**N,N-Dimethyllysine**

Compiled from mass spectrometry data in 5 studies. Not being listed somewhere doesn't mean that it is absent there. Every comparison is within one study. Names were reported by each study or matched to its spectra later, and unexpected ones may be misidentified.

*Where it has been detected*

larva (Danio rerio)  1 study
HOG cells (Homo sapiens)  1 study
neutrophils (Homo sapiens)  1 study
glioma stem cells (Homo sapiens)  1 study
adult female worms (Schistosoma mansoni)  1 study